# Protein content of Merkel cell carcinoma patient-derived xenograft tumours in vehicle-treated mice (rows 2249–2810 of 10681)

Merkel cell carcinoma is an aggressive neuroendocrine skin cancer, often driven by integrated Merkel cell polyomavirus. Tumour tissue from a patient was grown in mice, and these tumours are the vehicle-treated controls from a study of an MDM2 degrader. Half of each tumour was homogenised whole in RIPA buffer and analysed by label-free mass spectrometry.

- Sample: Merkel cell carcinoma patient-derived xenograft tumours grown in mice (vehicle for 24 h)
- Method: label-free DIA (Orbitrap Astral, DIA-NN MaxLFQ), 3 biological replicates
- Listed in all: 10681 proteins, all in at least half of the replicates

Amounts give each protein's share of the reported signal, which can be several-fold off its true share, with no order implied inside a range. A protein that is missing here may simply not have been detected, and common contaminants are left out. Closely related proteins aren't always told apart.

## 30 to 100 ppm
- AAAS (Aladin)
- AAMDC (Mth938 domain-containing protein)
- AASDHPPT (L-aminoadipate-semialdehyde dehydrogenase-phosphopantetheinyl transferase)
- ABCB7 (Iron-sulfur clusters transporter ABCB7, mitochondrial)
- ABCF2 (ATP-binding cassette sub-family F member 2)
- ABHD10 (Palmitoyl-protein thioesterase ABHD10, mitochondrial)
- ABR (Active breakpoint cluster region-related protein)
- ACADVL (Very long-chain specific acyl-CoA dehydrogenase, mitochondrial)
- ACOT13 (Acyl-coenzyme A thioesterase 13)
- ACSF3 (Malonate--CoA ligase ACSF3, mitochondrial)
- ACTMAP (Actin maturation protease)
- ACTR10 (Actin-related protein 10)
- ADD1 (Alpha-adducin)
- ADPRS (ADP-ribosylhydrolase ARH3)
- AGK (Acylglycerol kinase, mitochondrial)
- AGL (Glycogen debranching enzyme)
- AHCYL1 (S-adenosylhomocysteine hydrolase-like protein 1)
- ALAS1 (5-aminolevulinate synthase, non-specific, mitochondrial)
- ALDH16A1 (Aldehyde dehydrogenase family 16 member A1)
- ALDH4A1 (Delta-1-pyrroline-5-carboxylate dehydrogenase, mitochondrial)
- ALG5 (Dolichyl-phosphate beta-glucosyltransferase)
- AMPD2 (AMP deaminase 2)
- ANKHD1 (Ankyrin repeat and KH domain-containing protein 1)
- ANKS1A (Ankyrin repeat and SAM domain-containing protein 1A)
- ANXA1 (Annexin A1)
- AP3D1 (AP-3 complex subunit delta-1)
- AP3S1 (AP-3 complex subunit sigma-1)
- ARFGEF1 (Brefeldin A-inhibited guanine nucleotide-exchange protein 1)
- ARHGAP11A (Rho GTPase-activating protein 11A)
- ARHGEF12 (Rho guanine nucleotide exchange factor 12)
- ARID1B (AT-rich interactive domain-containing protein 1B)
- ARL3 (ADP-ribosylation factor-like protein 3)
- ARL6IP6 (ADP-ribosylation factor-like protein 6-interacting protein 6)
- ASCC2 (Activating signal cointegrator 1 complex subunit 2)
- ASF1A (Histone chaperone ASF1A)
- ASPSCR1 (Tether containing UBX domain for GLUT4)
- ATF7 (Cyclic AMP-dependent transcription factor ATF-7)
- ATG7 (Ubiquitin-like modifier-activating enzyme ATG7)
- ATM (Serine-protein kinase ATM)
- ATOH1 (Transcription factor ATOH1)
- ATP13A1 (Endoplasmic reticulum transmembrane helix translocase)
- ATP6V0C (V-type proton ATPase 16 kDa proteolipid subunit c)
- ATP6V1C1 (V-type proton ATPase subunit C 1)
- BAD (Bcl2-associated agonist of cell death)
- BAP1 (Ubiquitin carboxyl-terminal hydrolase BAP1)
- BAX (Apoptosis regulator BAX)
- BCAS2 (Pre-mRNA-splicing factor SPF27)
- BCKDHB (2-oxoisovalerate dehydrogenase subunit beta, mitochondrial)
- BCL11B (B-cell lymphoma/leukemia 11B)
- BCL9 (B-cell CLL/lymphoma 9 protein)
- BOD1L1 (Biorientation of chromosomes in cell division protein 1-like 1)
- BRD1 (Bromodomain-containing protein 1)
- BRD2 (Bromodomain-containing protein 2)
- BRD3 (Bromodomain-containing protein 3)
- BTF3 (Transcription factor BTF3)
- C11orf54 (Ester hydrolase C11orf54)
- C11orf68 (UPF0696 protein C11orf68)
- C1D (Nuclear nucleic acid-binding protein C1D)
- CACNA2D1 (Voltage-dependent calcium channel subunit alpha-2/delta-1)
- CAMK2D (Calcium/calmodulin-dependent protein kinase type II subunit delta)
- CAMK4 (Calcium/calmodulin-dependent protein kinase type IV)
- CAPG (Macrophage-capping protein)
- CASP3 (Caspase-3)
- CAT (Catalase)
- CBFB (Core-binding factor subunit beta)
- CC2D1A (Coiled-coil and C2 domain-containing protein 1A)
- CCDC137 (Coiled-coil domain-containing protein 137)
- CCDC88C (Protein Daple)
- CD47 (Leukocyte surface antigen CD47)
- CD81 (CD81 antigen)
- CDK13 (Cyclin-dependent kinase 13)
- CDK9 (Cyclin-dependent kinase 9)
- CEBPZ (CCAAT/enhancer-binding protein zeta)
- CENPC (Centromere protein C)
- CEP170 (Centrosomal protein of 170 kDa)
- CEP41 (Centrosomal protein of 41 kDa)
- CEPT1 (Choline/ethanolaminephosphotransferase 1)
- CERS6 (Ceramide synthase 6)
- CES1 (Liver carboxylesterase 1)
- CFB (Complement factor B)
- CFDP1 (Craniofacial development protein 1)
- CHD8 (Chromodomain-helicase-DNA-binding protein 8)
- CHMP4A (Charged multivesicular body protein 4a)
- CHMP4B (Charged multivesicular body protein 4b)
- CISD1 (CDGSH iron-sulfur domain-containing protein 1)
- CLASP1 (CLIP-associating protein 1)
- CLCC1 (Chloride channel CLIC-like protein 1)
- CLIP2 (CAP-Gly domain-containing linker protein 2)
- CLPB (Mitochondrial disaggregase)
- CLPTM1L (Lipid scramblase CLPTM1L)
- CMC2 (COX assembly mitochondrial protein 2 homolog)
- CMSS1 (Protein CMSS1)
- CNN3 (Calponin-3)
- CNOT10 (CCR4-NOT transcription complex subunit 10)
- COA6 (Cytochrome c oxidase assembly factor 6 homolog)
- COA7 (Cytochrome c oxidase assembly factor 7)
- COCH (Cochlin)
- COG5 (Conserved oligomeric Golgi complex subunit 5)
- COMT (Catechol O-methyltransferase)
- COPS5 (COP9 signalosome complex subunit 5)
- COPS7B (COP9 signalosome complex subunit 7b)
- CORO7 (Coronin-7)
- COX7C (Cytochrome c oxidase subunit 7C, mitochondrial)
- CPNE2 (Copine-2)
- CPOX (Oxygen-dependent coproporphyrinogen-III oxidase, mitochondrial)
- CPSF3 (Cleavage and polyadenylation specificity factor subunit 3)
- CPT2 (Carnitine O-palmitoyltransferase 2, mitochondrial)
- CPTP (Ceramide-1-phosphate transfer protein)
- CRIPT (Cysteine-rich PDZ-binding protein)
- CTNNBL1 (Beta-catenin-like protein 1)
- CUL3 (Cullin-3)
- CWC22 (Pre-mRNA-splicing factor CWC22 homolog)
- CWC27 (Spliceosome-associated protein CWC27 homolog)
- CXCR4 (C-X-C chemokine receptor type 4)
- CYB5B (Cytochrome b5 type B)
- CYB5R2 (NADH-cytochrome b5 reductase 2)
- DAG1 (Dystroglycan 1)
- DCAF1 (DDB1- and CUL4-associated factor 1)
- DCTN1 (Dynactin subunit 1)
- DCUN1D1 (DCN1-like protein 1)
- DDX41 (Probable ATP-dependent RNA helicase DDX41)
- DDX47 (Probable ATP-dependent RNA helicase DDX47)
- DERPC (Decreased expression in renal and prostate cancer protein)
- DFFA (DNA fragmentation factor subunit alpha)
- DHX38 (Pre-mRNA-splicing factor ATP-dependent RNA helicase PRP16)
- DIDO1 (Death-inducer obliterator 1)
- DIMT1 (Dimethyladenosine transferase)
- DLG1 (Disks large homolog 1)
- DNAJC6 (Auxilin)
- DNAJC7 (DnaJ homolog subfamily C member 7)
- DPP9 (Dipeptidyl peptidase 9)
- DRG1 (Developmentally-regulated GTP-binding protein 1)
- DYNC1LI2 (Cytoplasmic dynein 1 light intermediate chain 2)
- DYNLT1 (Dynein light chain Tctex-type 1)
- ECI2 (Enoyl-CoA delta isomerase 2)
- ECPAS (Proteasome adapter and scaffold protein ECM29)
- EDIL3 (EGF-like repeat and discoidin I-like domain-containing protein 3)
- EEF1E1 (Eukaryotic translation elongation factor 1 epsilon-1)
- EFL1 (Elongation factor-like GTPase 1)
- EFNB1 (Ephrin-B1)
- EGLN1 (Egl nine homolog 1)
- EHD2 (EH domain-containing protein 2)
- EHD4 (EH domain-containing protein 4)
- EHMT2 (Histone-lysine N-methyltransferase EHMT2)
- EI24 (Etoposide-induced protein 2.4 homolog)
- EIF1AD (Probable RNA-binding protein EIF1AD)
- EIF2A (Eukaryotic translation initiation factor 2A)
- EIF2AK2 (Interferon-induced, double-stranded RNA-activated protein kinase)
- EIF2B2 (Translation initiation factor eIF2B subunit beta)
- EIF2B3 (Translation initiation factor eIF2B subunit gamma)
- EIF2B4 (Translation initiation factor eIF2B subunit delta)
- ELOA (Elongin-A)
- EMC2 (ER membrane protein complex subunit 2)
- EMC8 (ER membrane protein complex subunit 8)
- EMG1 (Ribosomal RNA small subunit methyltransferase NEP1)
- EML1 (Echinoderm microtubule-associated protein-like 1)
- ENOX2 (Ecto-NOX disulfide-thiol exchanger 2)
- EPB41 (Protein 4.1)
- EPM2AIP1 (EPM2A-interacting protein 1)
- ERG28 (Ergosterol biosynthetic protein 28 homolog)
- ERGIC2 (Endoplasmic reticulum-Golgi intermediate compartment protein 2)
- ERLIN2 (Erlin-2)
- ERMP1 (Endoplasmic reticulum metallopeptidase 1)
- ETV6 (Transcription factor ETV6)
- EXOC4 (Exocyst complex component 4)
- EXOSC2 (Exosome complex component RRP4)
- EXOSC7 (Exosome complex component RRP42)
- FAF2 (FAS-associated factor 2)
- FBLN1 (Fibulin-1)
- FBN2 (Fibrillin-2)
- FBXO28 (F-box only protein 28)
- FKBP10 (Peptidyl-prolyl cis-trans isomerase FKBP10)
- FNDC3A (Fibronectin type-III domain-containing protein 3A)
- FNTA (Protein farnesyltransferase/geranylgeranyltransferase type-1 subunit alpha)
- FOXK2 (Forkhead box protein K2)
- FUNDC2 (FUN14 domain-containing protein 2)
- FUT8 (Alpha-(1,6)-fucosyltransferase)
- GABARAPL2 (Gamma-aminobutyric acid receptor-associated protein-like 2)
- GALNT16 (Polypeptide N-acetylgalactosaminyltransferase 16)
- GBA2 (Non-lysosomal glucosylceramidase)
- GCA (Grancalcin)
- GCC2 (GRIP and coiled-coil domain-containing protein 2)
- GDAP1 (Ganglioside-induced differentiation-associated protein 1)
- GFM2 (Ribosome-releasing factor 2, mitochondrial)
- GIGYF2 (GRB10-interacting GYF protein 2)
- GLRX3 (Glutaredoxin-3)
- GLRX5 (Glutaredoxin-related protein 5, mitochondrial)
- GMDS (GDP-mannose 4,6 dehydratase)
- GMPPA (Mannose-1-phosphate guanylyltransferase regulatory subunit alpha)
- GNAI3 (Guanine nucleotide-binding protein G(i) subunit alpha-3)
- GNAS (Guanine nucleotide-binding protein G(s) subunit alpha isoforms XLas)
- GNB1L (Guanine nucleotide-binding protein subunit beta-like protein 1)
- GPC3 (Glypican-3)
- GPKOW (G-patch domain and KOW motifs-containing protein)
- GSK3A (Glycogen synthase kinase-3 alpha)
- GSTK1 (Glutathione S-transferase kappa 1)
- GTF2F2 (General transcription factor IIF subunit 2)
- GUSB (Beta-glucuronidase)
- HBS1L (HBS1-like protein)
- HDAC6 (Protein deacetylase HDAC6)
- HDGFL3 (Hepatoma-derived growth factor-related protein 3)
- HEBP1 (Heme-binding protein 1)
- HELB (DNA helicase B)
- HIBCH (3-hydroxyisobutyryl-CoA hydrolase, mitochondrial)
- HINT2 (Adenosine 5'-monophosphoramidase HINT2)
- HLA-A (HLA class I histocompatibility antigen, A alpha chain)
- HOXC6 (Homeobox protein Hox-C6)
- HS2ST1 (Heparan sulfate 2-O-sulfotransferase 1)
- HSD17B8 ((3R)-3-hydroxyacyl-CoA dehydrogenase)
- HSF1 (Heat shock factor protein 1)
- HSPA14 (Heat shock 70 kDa protein 14)
- HSPA4L (Heat shock 70 kDa protein 4L)
- HTATSF1 (17S U2 SnRNP complex component HTATSF1)
- IBA57 (Iron-sulfur cluster assembly factor IBA57, mitochondrial)
- IDUA (Alpha-L-iduronidase)
- ILK (Scaffold protein ILK)
- INPPL1 (Phosphatidylinositol 3,4,5-trisphosphate 5-phosphatase 2)
- INTS13 (Integrator complex subunit 13)
- INTS7 (Integrator complex subunit 7)
- IPO11 (Importin-11)
- IRF2BPL (Probable E3 ubiquitin-protein ligase IRF2BPL)
- ITSN1 (Intersectin-1)
- KAT5 (Histone acetyltransferase KAT5)
- KDELR1 (ER lumen protein-retaining receptor 1)
- KDM3B (Lysine-specific demethylase 3B)
- KHDRBS2 (KH domain-containing, RNA-binding, signal transduction-associated protein 2)
- KIAA1143 (Uncharacterized protein KIAA1143)
- KIF1A (Kinesin-like protein KIF1A)
- KIFC1 (Kinesin-like protein KIFC1)
- KLF13 (Krueppel-like factor 13)
- KPNA3 (Importin subunit alpha-4)
- KRR1 (KRR1 small subunit processome component homolog)
- KRT20 (Keratin, type I cytoskeletal 20)
- L2HGDH (L-2-hydroxyglutarate dehydrogenase, mitochondrial)
- LAMB1 (Laminin subunit beta-1)
- LAMTOR1 (Ragulator complex protein LAMTOR1)
- LAMTOR4 (Ragulator complex protein LAMTOR4)
- LAS1L (Ribosomal biogenesis protein LAS1L)
- LCLAT1 (Lysocardiolipin acyltransferase 1)
- LDHD (Probable D-lactate dehydrogenase, mitochondrial)
- LIN7C (Protein lin-7 homolog C)
- LNPEP (Leucyl-cystinyl aminopeptidase)
- LPP (Lipoma-preferred partner)
- LRRC40 (Leucine-rich repeat-containing protein 40)
- LRRC57 (Leucine-rich repeat-containing protein 57)
- LSM12 (Protein LSM12)
- LSM2 (U6 snRNA-associated Sm-like protein LSm2)
- LYPLAL1 (Lysophospholipase-like protein 1)
- MACROD1 (ADP-ribose glycohydrolase MACROD1)
- MAEA (E3 ubiquitin-protein transferase MAEA)
- MAN2C1 (Alpha-mannosidase 2C1)
- MAP2K3 (Dual specificity mitogen-activated protein kinase kinase 3)
- MAP3K7 (Mitogen-activated protein kinase kinase kinase 7)
- MAPRE2 (Microtubule-associated protein RP/EB family member 2)
- MAPT (Microtubule-associated protein tau)
- MAVS (Mitochondrial antiviral-signaling protein)
- MAX (Protein max)
- MBLAC2 (Acyl-coenzyme A thioesterase MBLAC2)
- MCCC1 (Methylcrotonoyl-CoA carboxylase subunit alpha, mitochondrial)
- MCCC2 (Methylcrotonoyl-CoA carboxylase beta chain, mitochondrial)
- MDC1 (Mediator of DNA damage checkpoint protein 1)
- MECR (Enoyl-[acyl-carrier-protein] reductase, mitochondrial)
- MED15 (Mediator of RNA polymerase II transcription subunit 15)
- MED23 (Mediator of RNA polymerase II transcription subunit 23)
- MEPCE (7SK snRNA methylphosphate capping enzyme)
- METTL1 (tRNA (guanine-N(7)-)-methyltransferase)
- MGA (MAX gene-associated protein)
- MGME1 (Mitochondrial genome maintenance exonuclease 1)
- MICALL2 (MICAL-like protein 2)
- MIX23 (Protein MIX23)
- MKI67 (Proliferation marker protein Ki-67)
- MLH1 (DNA mismatch repair protein Mlh1)
- MOB4 (MOB-like protein phocein)
- MON2 (Protein MON2 homolog)
- MPC1 (Mitochondrial pyruvate carrier 1)
- MPHOSPH6 (M-phase phosphoprotein 6)
- MPHOSPH8 (M-phase phosphoprotein 8)
- MPST (3-mercaptopyruvate sulfurtransferase)
- MPV17 (Mitochondrial inner membrane protein Mpv17)
- MRGBP (MRG/MORF4L-binding protein)
- MRPL13 (Large ribosomal subunit protein uL13m)
- MRPL14 (Large ribosomal subunit protein uL14m)
- MRPL2 (Large ribosomal subunit protein uL2m)
- MRPL21 (Large ribosomal subunit protein bL21m)
- MRPL39 (Large ribosomal subunit protein mL39)
- MRPL44 (Large ribosomal subunit protein mL44)
- MRPL45 (Large ribosomal subunit protein mL45)
- MRPL50 (Large ribosomal subunit protein mL50)
- MRPS22 (Small ribosomal subunit protein mS22)
- MRPS25 (Small ribosomal subunit protein mS25)
- MRPS31 (Small ribosomal subunit protein mS31)
- MRPS34 (Small ribosomal subunit protein mS34)
- MRTO4 (mRNA turnover protein 4 homolog)
- MT-CO1 (Cytochrome c oxidase subunit 1)
- MTF2 (Metal-response element-binding transcription factor 2)
- MTHFD2 (Bifunctional methylenetetrahydrofolate dehydrogenase/cyclohydrolase, mitochondrial)
- MTR (Methionine synthase)
- MVD (Diphosphomevalonate decarboxylase)
- MYBBP1A (Myb-binding protein 1A)
- MYG1 (MYG1 exonuclease)
- MYO1C (Unconventional myosin-Ic)
- MYO6 (Unconventional myosin-VI)
- NAGA (Alpha-N-acetylgalactosaminidase)
- NAGK (N-acetyl-D-glucosamine kinase)
- NAPG (Gamma-soluble NSF attachment protein)
- NCAPH (Condensin complex subunit 2)
- NCAPH2 (Condensin-2 complex subunit H2)
- NEDD8 (Ubiquitin-like protein NEDD8)
- NELFA (Negative elongation factor A)
- NFATC1 (Nuclear factor of activated T-cells, cytoplasmic 1)
- NGDN (Neuroguidin)
- NIBAN2 (Protein Niban 2)
- NID2 (Nidogen-2)
- NIFK (MKI67 FHA domain-interacting nucleolar phosphoprotein)
- NIPBL (Nipped-B-like protein)
- NME3 (Nucleoside diphosphate kinase 3)
- NMT1 (Glycylpeptide N-tetradecanoyltransferase 1)
- NOP16 (Nucleolar protein 16)
- NPTX1 (Neuronal pentraxin-1)
- NSDHL (Sterol-4-alpha-carboxylate 3-dehydrogenase, decarboxylating)
- NT5DC1 (5'-nucleotidase domain-containing protein 1)
- NUCB2 (Nucleobindin-2)
- NUDT4 (Diphosphoinositol polyphosphate phosphohydrolase 2)
- NUDT5 (ADP-sugar pyrophosphatase)
- NUDT9 (ADP-ribose pyrophosphatase, mitochondrial)
- NUFIP2 (FMR1-interacting protein NUFIP2)
- NUP107 (Nuclear pore complex protein Nup107)
- NUP188 (Nucleoporin NUP188)
- NUP37 (Nucleoporin Nup37)
- NUP58 (Nucleoporin p58/p45)
- OARD1 (ADP-ribose glycohydrolase OARD1)
- OGFRL1 (Opioid growth factor receptor-like protein 1)
- OGT (UDP-N-acetylglucosamine--peptide N-acetylglucosaminyltransferase 110 kDa subunit)
- OPLAH (5-oxoprolinase)
- OSBP (Oxysterol-binding protein 1)
- OSGEP (tRNA N6-adenosine threonylcarbamoyltransferase)
- OSTF1 (Osteoclast-stimulating factor 1)
- OTUD6B (Deubiquitinase OTUD6B)
- OTULIN (Ubiquitin thioesterase otulin)
- PAF1 (RNA polymerase II-associated factor 1 homolog)
- PAK1 (Serine/threonine-protein kinase PAK 1)
- PAK1IP1 (p21-activated protein kinase-interacting protein 1)
- PALM2AKAP2 (PALM2-AKAP2 fusion protein)
- PANK4 (4'-phosphopantetheine phosphatase)
- PARN (Poly(A)-specific ribonuclease PARN)
- PAXX (Protein PAXX)
- PCK2 (Phosphoenolpyruvate carboxykinase [GTP], mitochondrial)
- PDCD11 (Protein RRP5 homolog)
- PDCL3 (Phosducin-like protein 3)
- PDE12 (2',5'-phosphodiesterase 12)
- PDHX (Pyruvate dehydrogenase protein X component, mitochondrial)
- PDIA5 (Protein disulfide-isomerase A5)
- PDLIM1 (PDZ and LIM domain protein 1)
- PEF1 (Peflin)
- PEG10 (Retrotransposon-derived protein PEG10)
- PFDN6 (Prefoldin subunit 6)
- PI4KA (Phosphatidylinositol 4-kinase alpha)
- PIAS4 (E3 SUMO-protein ligase PIAS4)
- PIK3R4 (Phosphoinositide 3-kinase regulatory subunit 4)
- PIP4K2B (Phosphatidylinositol 5-phosphate 4-kinase type-2 beta)
- PIP4K2C (Phosphatidylinositol 5-phosphate 4-kinase type-2 gamma)
- PKP3 (Plakophilin-3)
- PLCB3 (1-phosphatidylinositol 4,5-bisphosphate phosphodiesterase beta-3)
- PM20D2 (Xaa-Arg dipeptidase)
- PMM2 (Phosphomannomutase 2)
- POGLUT1 (Protein O-glucosyltransferase 1)
- POLA2 (DNA polymerase alpha subunit B)
- POLD2 (DNA polymerase delta subunit 2)
- POLE2 (DNA polymerase epsilon subunit 2)
- POLR1B (DNA-directed RNA polymerase I subunit RPA2)
- POLR2H (DNA-directed RNA polymerases I, II, and III subunit RPABC3)
- POLR2L (DNA-directed RNA polymerases I, II, and III subunit RPABC5)
- PPIL3 (Peptidyl-prolyl cis-trans isomerase-like 3)
- PPP6C (Serine/threonine-protein phosphatase 6 catalytic subunit)
- PPP6R1 (Serine/threonine-protein phosphatase 6 regulatory subunit 1)
- PRCC (Proline-rich protein PRCC)
- PREB (Guanine nucleotide-exchange factor SEC12)
- PRIM1 (DNA primase small subunit)
- PSMD10 (26S proteasome non-ATPase regulatory subunit 10)
- PTBP3 (Polypyrimidine tract-binding protein 3)
- PTGES2 (Prostaglandin E synthase 2)
- PTGS1 (Prostaglandin G/H synthase 1)
- PTPN23 (Tyrosine-protein phosphatase non-receptor type 23)
- PTPRF (Receptor-type tyrosine-protein phosphatase F)
- PUS7 (Pseudouridylate synthase 7 homolog)
- PXN (Paxillin)
- QRICH1 (Transcriptional regulator QRICH1)
- QSOX2 (Sulfhydryl oxidase 2)
- RAB18 (Ras-related protein Rab-18)
- RAB21 (Ras-related protein Rab-21)
- RAB3D (Ras-related protein Rab-3D)
- RALGAPB (Ral GTPase-activating protein subunit beta)
- RAP2B (Ras-related protein Rap-2b)
- RBM15 (RNA-binding protein 15)
- RBM17 (Splicing factor 45)
- RBM27 (RNA-binding protein 27)
- RBM38 (RNA-binding protein 38)
- RBM45 (RNA-binding protein 45)
- RBM5 (RNA-binding protein 5)
- RBPJ (Recombining binding protein suppressor of hairless)
- RCL1 (RNA 3'-terminal phosphate cyclase-like protein)
- RDH13 (Retinol dehydrogenase 13)
- REEP5 (Receptor expression-enhancing protein 5)
- RELCH (RAB11-binding protein RELCH)
- REPIN1 (DNA-binding protein REPIN1)
- RIPK1 (Receptor-interacting serine/threonine-protein kinase 1)
- RMDN1 (Regulator of microtubule dynamics protein 1)
- RNF113A (E3 ubiquitin-protein ligase RNF113A)
- RNF114 (E3 ubiquitin-protein ligase RNF114)
- RNF2 (E3 ubiquitin-protein ligase RING2)
- RNMT (mRNA cap guanine-N(7) methyltransferase)
- ROMO1 (Reactive oxygen species modulator 1)
- RP1L1 (Retinitis pigmentosa 1-like 1 protein)
- RPF2 (Ribosome production factor 2 homolog)
- RPP38 (Ribonuclease P protein subunit p38)
- RPRD1A (Regulation of nuclear pre-mRNA domain-containing protein 1A)
- RPS27 (Small ribosomal subunit protein eS27)
- RRBP1 (Ribosome-binding protein 1)
- RRM2 (Ribonucleoside-diphosphate reductase subunit M2)
- RRP1 (Ribosomal RNA processing protein 1 homolog A)
- RRP1B (Ribosomal RNA processing protein 1 homolog B)
- RRS1 (Ribosome biogenesis regulatory protein homolog)
- RSBN1L (Lysine-specific demethylase RSBN1L)
- RSF1 (Remodeling and spacing factor 1)
- RSRC2 (Arginine/serine-rich coiled-coil protein 2)
- RSU1 (Ras suppressor protein 1)
- S100A14 (Protein S100-A14)
- SACM1L (Phosphatidylinositol-3-phosphatase SAC1)
- SAMHD1 (Deoxynucleoside triphosphate triphosphohydrolase SAMHD1)
- SAP130 (Histone deacetylase complex subunit SAP130)
- SAP25 (Histone deacetylase complex subunit SAP25)
- SAP30BP (SAP30-binding protein)
- SATB1 (DNA-binding protein SATB1)
- SBNO1 (Protein strawberry notch homolog 1)
- SCAF11 (Protein SCAF11)
- SCAF4 (SR-related and CTD-associated factor 4)
- SCAMP3 (Secretory carrier-associated membrane protein 3)
- SCAMP4 (Secretory carrier-associated membrane protein 4)
- SCFD1 (Sec1 family domain-containing protein 1)
- SDF4 (45 kDa calcium-binding protein)
- SEC24B (Protein transport protein Sec24B)
- SEC24C (Protein transport protein Sec24C)
- SEC63 (Translocation protein SEC63 homolog)
- SEH1L (Nucleoporin SEH1)
- SEL1L (Protein sel-1 homolog 1)
- SELENBP1 (Methanethiol oxidase)
- SETD3 (Actin-histidine N-methyltransferase)
- SFSWAP (Splicing factor, suppressor of white-apricot homolog)
- SFXN2 (Sideroflexin-2)
- SHMT1 (Serine hydroxymethyltransferase, cytosolic)
- SHROOM3 (Protein Shroom3)
- SKIC2 (Superkiller complex protein 2)
- SLC25A10 (Mitochondrial dicarboxylate carrier)
- SLC25A20 (Mitochondrial carnitine/acylcarnitine carrier protein)
- SLC38A1 (Sodium-coupled neutral amino acid symporter 1)
- SLC3A2 (Amino acid transporter heavy chain SLC3A2)
- SMAD2 (Mothers against decapentaplegic homolog 2)
- SMN1 (Survival motor neuron protein)
- SNCG (Gamma-synuclein)
- SNX15 (Sorting nexin-15)
- SNX18 (Sorting nexin-18)
- SNX9 (Sorting nexin-9)
- SPON1 (Spondin-1)
- SPRYD4 (SPRY domain-containing protein 4)
- SRD5A3 (Polyprenal reductase)
- STARD10 (START domain-containing protein 10)
- STAT5B (Signal transducer and activator of transcription 5B)
- STK3 (Serine/threonine-protein kinase 3)
- STRN (Striatin)
- STX12 (Syntaxin-12)
- SUMF2 (Inactive C-alpha-formylglycine-generating enzyme 2)
- SYNJ2BP (Synaptojanin-2-binding protein)
- SYNM (Synemin)
- SYT1 (Synaptotagmin-1)
- SYVN1 (E3 ubiquitin-protein ligase synoviolin)
- TAC1 (Protachykinin-1)
- TAC3 (Tachykinin-3)
- TAPT1 (Transmembrane anterior posterior transformation protein 1 homolog)
- TARS2 (Threonine--tRNA ligase, mitochondrial)
- TBC1D9B (TBC1 domain family member 9B)
- TBCD (Tubulin-specific chaperone D)
- TEAD1 (Transcriptional enhancer factor TEF-1)
- TESC (Calcineurin B homologous protein 3)
- TEX10 (Testis-expressed protein 10)
- TGOLN2 (Trans-Golgi network integral membrane protein 2)
- THBS2 (Thrombospondin-2)
- THBS3 (Thrombospondin-3)
- THOC1 (THO complex subunit 1)
- THOC5 (THO complex subunit 5)
- TIA1 (Cytotoxic granule associated RNA binding protein TIA1)
- TIMM17B (Mitochondrial import inner membrane translocase subunit Tim17-B)
- TIMM44 (Mitochondrial import inner membrane translocase subunit TIM44)
- TKFC (Triokinase/FMN cyclase)
- TLN2 (Talin-2)
- TLX3 (T-cell leukemia homeobox protein 3)
- TM9SF4 (Transmembrane 9 superfamily member 4)
- TMED5 (Transmembrane emp24 domain-containing protein 5)
- TMEM106B (Transmembrane protein 106B)
- TMEM109 (Voltage-gated monoatomic cation channel TMEM109)
- TMEM177 (Transmembrane protein 177)
- TMEM33 (Transmembrane protein 33)
- TMOD3 (Tropomodulin-3)
- TMTC3 (Protein O-mannosyl-transferase TMTC3)
- TNC (Tenascin)
- TNPO2 (Transportin-2)
- TP53BP1 (TP53-binding protein 1)
- TPM2 (Tropomyosin beta chain)
- TPRKB (EKC/KEOPS complex subunit TPRKB)
- TRAPPC8 (Trafficking protein particle complex subunit 8)
- TRIP4 (Activating signal cointegrator 1)
- TRIR (Telomerase RNA component interacting RNase)
- TRNT1 (CCA tRNA nucleotidyltransferase 1, mitochondrial)
- TSFM (Elongation factor Ts, mitochondrial)
- TTLL5 (Tubulin polyglutamylase TTLL5)
- TXLNG (Gamma-taxilin)
- TXN2 (Thioredoxin, mitochondrial)
- UBA5 (Ubiquitin-like modifier-activating enzyme 5)
- UBAC1 (Ubiquitin-associated domain-containing protein 1)
- UBE2O ((E3-independent) E2 ubiquitin-conjugating enzyme)
- UBE2Q1 (Ubiquitin-conjugating enzyme E2 Q1)
- UBQLN1 (Ubiquilin-1)
- UBXN7 (UBX domain-containing protein 7)
- UCK1 (Uridine-cytidine kinase 1)
- UNC45A (Protein unc-45 homolog A)
- UQCC1 (Ubiquinol-cytochrome c reductase complex assembly factor 1)
- UQCC2 (Ubiquinol-cytochrome c reductase complex assembly factor 2)
- UQCRH (Cytochrome b-c1 complex subunit 6, mitochondrial)
- USP13 (Ubiquitin carboxyl-terminal hydrolase 13)
- USP48 (Ubiquitin carboxyl-terminal hydrolase 48)
- UTP15 (U3 small nucleolar RNA-associated protein 15 homolog)
- UTP18 (U3 small nucleolar RNA-associated protein 18 homolog)
- UTP3 (Something about silencing protein 10)
- UTP4 (U3 small nucleolar RNA-associated protein 4 homolog)
- UTP6 (U3 small nucleolar RNA-associated protein 6 homolog)
- UXT (Protein UXT)
- VAC14 (Protein VAC14 homolog)
- VASP (Vasodilator-stimulated phosphoprotein)
- VKORC1 (Vitamin K epoxide reductase complex subunit 1)
- VRK3 (Serine/threonine-protein kinase VRK3)
- WBP4 (WW domain-binding protein 4)
- WDR18 (WD repeat-containing protein 18)
- WNK1 (Serine/threonine-protein kinase WNK1)
- WTAP (Pre-mRNA-splicing regulator WTAP)
- XPNPEP1 (Xaa-Pro aminopeptidase 1)
- XPO4 (Exportin-4)
- XPO7 (Exportin-7)
- XPOT (Exportin-T)
- XRCC1 (DNA repair protein XRCC1)
- YES1 (Tyrosine-protein kinase Yes)
- YTHDF3 (YTH domain-containing family protein 3)
- ZC3H14 (Zinc finger CCCH domain-containing protein 14)
- ZC3H18 (Zinc finger CCCH domain-containing protein 18)
- ZFP62 (Zinc finger protein 62 homolog)
- ZFP91 (E3 ubiquitin-protein ligase ZFP91)
- ZFPL1 (Zinc finger protein-like 1)
- ZMIZ1 (Zinc finger MIZ domain-containing protein 1)
- ZMYM4 (Zinc finger MYM-type protein 4)
- ZNF146 (Zinc finger protein OZF)
- ZNF24 (Zinc finger protein 24)
- ZNF346 (Zinc finger protein 346)
- ZNF451 (E3 SUMO-protein ligase ZNF451)
- ZNF616 (Zinc finger protein 616)